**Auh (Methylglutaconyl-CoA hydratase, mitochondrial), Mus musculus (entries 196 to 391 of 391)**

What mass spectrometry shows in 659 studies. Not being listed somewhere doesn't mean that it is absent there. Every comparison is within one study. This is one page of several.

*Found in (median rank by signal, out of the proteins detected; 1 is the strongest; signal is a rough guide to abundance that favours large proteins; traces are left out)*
• kidney medullary cells  rank 2800 of 4200 (1 study)
• pelvis  rank 3300 of 6100 (1 study)
• blood myeloid cells  rank 3300 of 6000 (1 study)
• mini-oocytes  rank 3300 of 6000 (1 study)
• Neuro-2a cells  rank 3700 of 7200 (2 studies, 3600 to 3700)
• T-cell blasts  rank 2800 of 4100 (1 study)
• RAW264.7 cells  rank 3100 of 5300 (3 studies, 2300 to 3400)
• spermatogonia  rank 3700 of 7300 (1 study)
• C2C12 cells  rank 3400 of 6100 (2 studies, 1900 to 4900)
• naive CD8+ T cells  rank 3000 of 4700 (2 studies, 2500 to 3400)
• cortical neurons (Mus musculus with West Nile virus)  rank 3000 of 4800 (1 study)
• peritoneal mast cells  rank 3000 of 4700 (1 study)
• cecum  rank 2900 of 4200 (1 study)
• femur  rank 3600 of 6200 (1 study)
• ileum  rank 3600 of 6100 (1 study)
• activated splenocytes  rank 3300 of 5000 (1 study)
• B cells  rank 3600 of 6000 (3 studies, 2300 to 4700)
• spermatocytes  rank 3900 of 7000 (1 study)
• MII oocytes  rank 3400 of 5200 (2 studies, 3300 to 3600)
• distal colon  rank 3700 of 6000 (1 study)
• CGR8 cells  rank 3800 of 6000 (1 study)
• embryo head  rank 4300 of 7400 (1 study)
• ML-1 cells  rank 4400 of 7100 (1 study)
• IMG microglial cells  rank 4800 of 7700 (2 studies, 4700 to 4800)
• somites  rank 4800 of 7800 (1 study)
• pluripotent stem cells  rank 4700 of 7000 (1 study)
• pancreatic cancer cells  rank 4700 of 7100 (1 study)
• anterior presomitic mesoderm  rank 5000 of 7800 (1 study)
• posterior presomitic mesoderm  rank 5100 of 7800 (1 study)
• blood progenitor cells  rank 5400 of 8300 (1 study)

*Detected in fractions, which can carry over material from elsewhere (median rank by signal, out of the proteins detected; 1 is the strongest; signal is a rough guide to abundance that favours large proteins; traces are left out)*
• cerebral cortex, synaptic fraction  rank 29 of 1700 (1 study)
• retina, membranes  rank 180 of 4200 (1 study)
• heart left ventricle, soluble fraction  rank 200 of 3800 (1 study)
• hippocampus, P2 membrane fraction  rank 190 of 2900 (1 study)
• heart, decellularized extracellular matrix  rank 250 of 2600 (1 study)
• striatum, synaptic mitochondria  rank 160 of 1000 (1 study)
• hippocampus, synaptosomes  rank 330 of 3900 (6 studies, 76 to 510)
• inferior colliculus, synaptosome-enriched P2 fraction  rank 360 of 4700 (1 study)
• brown adipose tissue, mitochondria  rank 180 of 1100 (7 studies, 140 to 330)
• kidney, mitochondria  rank 190 of 1100 (2 studies, 160 to 220)
• heart, mitochondria  rank 180 of 890 (11 studies, middle half 130 to 220)
• cerebral cortex, synaptosomes  rank 480 of 6400 (2 studies, 430 to 530)
• cerebellum, synaptic membranes  rank 340 of 3000 (1 study)
• brain, mitochondria  rank 300 of 2400 (3 studies, 220 to 440)
• kidney tubular epithelial cells, mitochondria  rank 240 of 1400 (1 study)
• kidney, nuclear extract  rank 580 of 7200 (1 study)
• skeletal muscle, mitochondria  rank 220 of 1000 (1 study)
• brain and spinal cord, myelin  rank 480 of 4400 (1 study)
• brain, myelin  rank 240 of 1000 (1 study)
• retina photoreceptor segments, photoreceptor segments  rank 400 of 3000 (1 study)
• prefrontal cortex, synaptic membranes  rank 410 of 3100 (1 study)
• cerebellar neurons, axons  rank 250 of 1100 (1 study)
• brown adipocytes, mitochondria  rank 440 of 3200 (1 study)
• synaptosomes  rank 380 of 2300 (2 studies, 290 to 480)
• brain, synaptosomes  rank 350 of 1800 (1 study)
• striatum, synaptic membranes  rank 440 of 2700 (2 studies, 370 to 510)
• brain, synaptoneurosomes  rank 560 of 4300 (1 study)
• heart, membranes  rank 530 of 3800 (2 studies, 250 to 810)
• hippocampus, synaptic membranes  rank 480 of 2900 (1 study)
• liver, mitochondria  rank 420 of 2100 (6 studies, 240 to 600)
• brain microvessels, microvascular fragments  rank 890 of 9100 (1 study)
• kidney, extracted fraction  rank 450 of 2300 (1 study)
• cerebral cortex, synaptic membranes  rank 330 of 1100 (1 study)
• frontal cortex, synaptosomes  rank 540 of 2800 (1 study)
• striatum synaptosomes, synaptosomes  rank 580 of 2500 (1 study)
• cerebral cortex, synaptoneurosomes  rank 870 of 5500 (2 studies, 440 to 1300)
• brain, synaptic vesicles  rank 680 of 3100 (1 study)
• brain, membranes  rank 810 of 3900 (3 studies, 180 to 850)
• gastrocnemius muscle, soluble fraction  rank 940 of 4300 (1 study)
• liver, cytoplasm  rank 1200 of 6600 (1 study)
• skeletal muscle, soluble fraction  rank 810 of 3100 (1 study)
• brain, nucleus  rank 850 of 3100 (1 study)
• spinal cord, insoluble fraction  rank 970 of 3800 (1 study)
• striatum, synaptosomes  rank 1400 of 7800 (1 study)
• liver, nuclear extract  rank 1400 of 6500 (1 study)
• mesothelial cells, membranes  rank 1500 of 6000 (1 study)
• cortical neuron soma, soma  rank 1600 of 5800 (1 study)
• bone marrow, membranes  rank 1900 of 8500 (1 study)
• gonadal white adipocytes, culture medium  rank 1700 of 6900 (1 study)
• cerebral cortex, cytosol  rank 2000 of 8200 (1 study)
• lung, nuclear extract  rank 2100 of 7400 (1 study)
• hippocampus, cytosol  rank 2300 of 7800 (1 study)

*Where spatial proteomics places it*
• mitochondrion  cortical neurons, liver, E14TG2a cells

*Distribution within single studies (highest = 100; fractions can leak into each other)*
• heart mitochondria 100, kidney mitochondria 78, brown adipose tissue mitochondria 68, liver mitochondria 36
• left ventricle 100, right ventricle 97, left atrium 26, right atrium 23
• kidney 100, lung 7, spleen 1, thymus 1
• skeletal muscle 100, muscle-tendon junction 86, tendon 45
• kidney 100, brain 94, liver 57
• heart 100, brain 42, kidney 26, skeletal muscle 18, down to spleen 3
• dorsal spinal cord 100, dorsal root ganglion 52, sciatic nerve 34, paw skin 5
• fractions of neural stem cells: nucleus 100, whole 61, cytosol 49
• cerebellum 100, tectum 82, striatum 60, olfactory bulb 60, down to frontal cortex 48
• fractions of 4T1 cells: motile vesicles 100, 2800 g pellet 97, blebbisomes 67, large extracellular vesicles 13, down to small extracellular vesicles 1

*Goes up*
• primary B cells from mouse lymph nodes, activated in culture; LPS + IL-4 stimulation vs naive: 3.1× (n=3)
• primary B cells from mouse lymph nodes, activated in culture; rapamycin vs no rapamycin, both with anti-IgM + anti-CD40 + IL-4: 2.1× (n=3)
• CD19+ B cells sorted from lymph nodes of adult C57BL/6 mice; LPS and IL-4 (24 h) vs naive: 1.8× (n=3)
• splenic CD23+ B cells from mice, purified and stimulated in vitro; TLR9 ligand added vs none, in wild-type B cells stimulated with anti-IgM and anti-CD40: 2.4× (n=4)
• splenic CD23+ B cells from mice, purified and stimulated in vitro; TLR9 ligand added vs none, in Rock1 knockout B cells stimulated with anti-IgM and anti-CD40: 2.2× (n=4)
• B cells purified from lymph nodes of adult C57BL/6 mice; anti-CD40 + IL-4 (40 h) vs naive: 1.6× (n=3)
• mouse Ba/F3 cells expressing FLT3-ITD with the insertion in the juxtamembrane domain; quizartinib (24 h) vs untreated: 2.1× (n=4)
• single pre-implantation mouse embryos; mTOR inhibitor (2 days) vs normal E4.5: 2× (n=5)
• single pre-implantation mouse embryos; mTOR inhibitor (5 days) vs normal E4.5: 2× (n=4)
• brain of C57BL/6J mice; 4 weeks vs 1 week of age: 4.9× (n=9)
• brown adipose tissue of mice; 12 weeks high-fat diet vs chow diet, in wild type: 1.6× (n=4)
• mouse CD8 T cells activated and expanded in culture for 8 days; SGC-0946 vs DMSO: 1.6× (n=4)
• mouse embryonic fibroblasts and early iPSC colonies during reprogramming with Yamanaka factors; CYLD-deficient vs wild-type, day 3 of reprogramming: 1.7× (n=3)
• 46C mouse embryonic stem cells; 2i + LIF medium vs serum + LIF medium: 2.5× (n=2)
• mouse EPP2 pancreatic cancer cells with doxycycline-induced Cas9; 50 nM rapamycin (40 h) vs DMSO in Ctu1 knockout cells: 1.7× (n=5)
• mouse EPP2 pancreatic cancer cells with doxycycline-induced Cas9; 50 nM rapamycin (40 h) vs DMSO in Elp3 knockout cells: 1.6× (n=5)
• frontal cortex of wild-type mice; 18 months vs 10 weeks of age: 1.7× (n=4)
• mini-gut organoids grown from mouse Lgr5+ intestinal stem cells in Matrigel; differentiated enterocyte-like state (Wnt inhibition with IWP-2) vs crypt-like state (Wnt stimulation with CHIR99021): 3.2× (n=3)
• mini-gut organoids grown in Matrigel from mouse Lgr5+ intestinal stem cells; differentiated (Wnt inhibition, IWP-2) vs crypt-like (Wnt stimulation, CHIR99021): 3.1× (n=3)
• kidney of C57BL/6J mice; 4 weeks vs 1 week of age: 3.8× (n=10)
• liver of male C57BL/6 mice; NPLC0393 vs no NPLC0393, both with CCl4: 1.4× (n=3)
• liver tissue of adult male C57BL/6N mice on a chow diet; IMT vs vehicle, both on a chow diet: 1.5× (n=3)
• liver tissue of adult male C57BL/6N mice on a high-fat diet; IMT vs vehicle, both on a high-fat diet: 1.7× (n=3)
• liver of C57BL/6J mice; 4 weeks vs 1 week of age: 1.6× (n=10)
• allograft tumors of mouse melanoma cells grown in C57BL/6 mice; Ndufs4 knockout vs non-targeting control: 1.9× (n=4)
• oocytes isolated from mouse ovaries; postnatal day 5 vs day 2: 3× (n=6)
• primary hepatocytes isolated from liver of adult male C57BL/6NTac mice and 2D-cultured vs liver of adult male C57BL/6NTac mice; 24 h 2D culture of primary hepatocytes vs whole liver: 3× (n=8)
• sorted male germ cells from mouse testis; early pachytene vs zygotene spermatocytes: 1.5× (n=3)
• subcutaneous white adipose tissue of male C57BL/6J mice; cold (5 °C) vs thermoneutral (30 °C), 3 weeks: 2.5× (n=5)
• white adipose tissue of mice; 5% protein vs 20% protein diet, both high-carbohydrate, wild type: 1.9× (n=4)

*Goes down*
• B cells purified from lymph nodes of adult C57BL/6 mice; anti-IgM + anti-CD40 (40 h) vs naive: 1.6× (n=3)
• single pre-implantation mouse embryos; FOXO inhibitor vs none, both under mTOR inhibitor for 2 days: 1.6× (n=5)
• inflammatory monocytes isolated from bone marrow of mice; St8sia4 knockout vs wild type: 2.2× (n=4)
• sorted CD45-intermediate B220-intermediate IgM-negative pro- and pre-B cell precursors from bone marrow of mice; leukemia with heterozygous mutant IL7R vs control pro/pre-B cells: 2.1× (n=3)
• sorted CD45-intermediate B220-intermediate IgM-negative pro- and pre-B cell precursors from bone marrow of mice; leukemia with homozygous mutant IL7R vs control pro/pre-B cells: 1.7× (n=3)
• crude mitochondrial fraction from brown adipose tissue of adult mice; cold (6 °C) for 3 days vs thermoneutrality (30 °C): 1.6× (n=3)
• crude mitochondrial fraction from brown adipose tissue of adult mice; cold (6 °C) for 7 days vs thermoneutrality (30 °C): 1.9× (n=3)
• CD8+ T cells from wild-type mice; CD3/CD28 stimulation for 48 h vs not stimulated, Foxk1 knockout: 2.4× (n=4)
• EpCAM+ colonic epithelial cells sorted from distal colon of C57BL/6 mice; wild-type C. rodentium-attached cells (6 dpi) vs uninfected: 2.1× (n=3)
• EpCAM+ colonic epithelial cells sorted from distal colon of C57BL/6 mice; CRM12 C. rodentium-attached cells (6 dpi) vs uninfected: 1.7× (n=3)
• in vitro activated cytotoxic T lymphocytes from mouse, maintained in IL-2; Usp30 knockout vs wild type, IL-2 maintained: 5.2× (n=4)
• in vitro activated cytotoxic T lymphocytes from mouse, maintained in IL-2; Usp30 knockout vs wild type, both restimulated with anti-CD3 for 4.5 h: 4.9× (n=4)
• in vitro activated cytotoxic T lymphocytes from mouse, maintained in IL-2; Usp30 knockout vs wild type, both restimulated with anti-CD3 for 4.5 h plus cycloheximide: 8.9× (n=4)
• mouse embryonic stem cells (E14TG2a) differentiated towards epiblast-like cells; 72 h of epiblast-like cell induction vs untreated: quantified only in 0 min (n=4)
• epiblast-like cells differentiated for 48 h from mouse J1 embryonic stem cells vs naive mouse J1 embryonic stem cells cultured in 2i/LIF; epiblast-like cells (48 h differentiation) vs naive embryonic stem cells, both wild type: 8.2× (n=3)
• epididymal visceral white adipose tissue of mice; 4 weeks high-fat diet then 4 weeks chow vs 8 weeks regular chow: 4.2× (n=5)
• medium conditioned for 24 h by gonadal white adipose tissue adipocytes from high-fat-diet-fed mice; medium from Atg7 knockout adipocytes vs medium from wild type adipocytes, both on high-fat diet: 2.1× (n=4)
• hearts of 26-day-old Bud23 fl/fl mice; Bud23 knockout (Mck-Cre) vs Cre-negative littermate control: 1.7× (n=3)
• ultrapure mitochondria isolated from hearts of 17-week-old mice; Ssbp1 knockout vs control: 1.3× (n=5)
• heart tissue of mice; heterozygous Chchd10 mutant knock-in vs wild type: 2.2× (n=4)
• Percoll-purified mitochondria from hearts of mice; Mterf4 knockout vs control: 1.6× (n=4)
• Percoll-purified mitochondria from hearts of mice; Lrpprc knockout vs control: 1.5× (n=3)
• hearts of mice; AAV wild-type Rbm20 vs PBS, in wild-type mice: 1.4× (n=4)
• hearts of mice; Rbm20-R636Q homozygous (DCM) vs wild type, both given PBS: 1.4× (n=4)
• heart of mice fed regular chow or nicotinamide riboside chow; Taz knockout vs wild type, both on regular chow: 1.9× (n=6)
• left ventricular cardiac tissue of six-month-old mice; desmin knock-out vs wild type: 1.5× (n=5)
• NP-40 soluble fraction of left ventricles of 14-17 week old mice; Rbm20 P635L knock-in vs wild type: 1.3× (n=6)
• NP-40 soluble fraction of left ventricles of 14-17 week old mice; Rbm20 R636Q knock-in vs wild type: 1.4× (n=6)
• immortalized adult-derived mouse microglial (IMG) cells; LPS (24 h) vs untreated, in wild type cells: 1.5× (n=3)
• immortalized adult-derived mouse microglial (IMG) cells; LPS (24 h) vs untreated, in Kdm5b knockout cells: 1.7× (n=3)
• inguinal white adipose tissue of adult male C57BL/6J mice; high-fat diet-induced obesity vs chow-fed control: 1.9× (n=5)
• intestinal epithelial cells isolated from the colon of mice; wild-type Citrobacter rodentium infection vs uninfected: 1.5× (n=2)
• kidney of adult mice; unilateral ureteral obstruction vs sham operation: 45× (n=5)
• kidney of mice with hepatocyte-specific Uox deletion and control mice; liver-specific Uox knockout vs control: 1.7× (n=6)
• mitochondria isolated from liver of adult C3H/HeJ mice; DEN-induced tumor vs nontumor tissue of DEN-treated mice: 1.5× (n=9)
• liver of C57BL/6N-background mice; Apc/Smad4 intestinal cancer cachexia vs wild-type littermates, males: 1.3× (n=2)
• liver of male C57BL/6 mice; CCl4 vs olive oil control: 1.6× (n=3)
• livers of adult female mice after 24 h fasting; hepatocyte Tsc1 knockout with RagA GTP vs wild type: 1.3× (n=4)
• lung tissue of mice; bleomycin-induced fibrosis at day 28 vs healthy day 0: 1.6× (n=4)
• lung of adult C57BL/6J mice; bleomycin (21 days) vs PBS, in wild type: 1.3× (n=3)
• quiescent primary lung fibroblasts from mice, grown to confluence in culture; 32 °C vs 37 °C, both in 350 mOsm/l medium: 1.4× (n=2)
• cultured primary mouse mast cells; IgE and IL-33 vs untreated: 1.5× (n=4)
• mouse oocytes and preimplantation embryos; morula vs 8-cell embryo: 1.8× (n=3)
• pancreatic islets of female mice; beta-cell Vps41 knockout vs floxed control: 1.6× (n=3)
• right ventricle of mice; Pkp2 conditional knockout vs control: 1.6× (n=5)
• superior mesenteric artery of 14-week-old mice; smooth muscle-specific LRP1 knockout vs wild type: 1.6× (n=4)

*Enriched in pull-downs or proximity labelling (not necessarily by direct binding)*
• benzonase-treated chromatin immunoprecipitates from formaldehyde-crosslinked liver of C57BL/6N mice; PROX1 pull-down vs IgG control, with benzonase: 2× (n=4)
• sciatic nerve axoplasm of mice, pulled down with biotinylated RNA; B2 SINE 5' fragment RNA pull-down vs biotin-only pull-down: 3.1× (n=3)

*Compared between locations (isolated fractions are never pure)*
• extracellular vesicles from mouse 4T1 breast cancer cells; MoVes vs small EVs: 59× higher (n=3)
• extracellular vesicles from mouse 4T1 breast cancer cells; MoVes vs large EVs: 6.2× higher (n=3)
• Mus musculus; abscess interface vs cortex, 10 days post infection: quantified only in Cortex 10 dpi (n=2)
• Mus musculus brain; MDVs vs parental mitochondria, PINK1 wild-type: 3.7× lower (n=3)
• Mus musculus; isolated brain endothelial cells vs full brain tissue: 1.7× lower (n=4)
• Mus musculus; cerebellum vs frontal cortex: 2× higher (n=8)
• Mus musculus; dorsal spinal cord vs dorsal root ganglia: 1.9× higher (n=6)
• Mus musculus mitochondria; heart vs brown adipose tissue: 1.6× higher (n=5)
• Mus musculus mitochondria; heart vs skeletal muscle mitochondria, fed: 1.7× higher (n=5)
• Mus musculus mitochondria; kidney vs liver: 2.2× higher (n=5)
• Mus musculus nuclear extract; kidney vs liver, ZT4: 3.4× higher (n=3)
• Mus musculus nuclear extract; kidney vs liver, ZT7: 3.8× higher (n=3)
• Mus musculus nuclear extract; kidney vs liver, ZT10: 3.8× higher (n=3)
• Mus musculus; abscess vs cortex, 10 days post infection: quantified only in Cortex 10 dpi (n=2)
• heart tissue of mice; left atrium vs left ventricle: 3.8× lower (n=3)
• Mus musculus mitochondria; liver vs heart: 2.7× lower (n=5)
• Mus musculus; liver vs brain: 1.7× lower (n=2)
• Mus musculus; lung vs kidney: 16× lower (n=3)
• Mus musculus nuclear extract; lung vs liver, ZT10: 2.2× lower (n=3)
• mouse neural stem cells; nucleus vs whole cell input: 1.6× higher (n=4)
• mouse neural stem cells; nucleus vs cytosol: 2× higher (n=4)
• Mus musculus; outer nuclear layer vs photoreceptor segments, in control mice: 8.6× lower (n=6)
• heart tissue of mice; right atrium vs right ventricle: 4.2× lower (n=3)
• soleus muscle of mice, dissected into parts; tendon vs central muscle: 2.2× lower (n=4)
• soleus muscle of mice, dissected into parts; tendon vs muscle-tendon junction: 2× lower (n=4)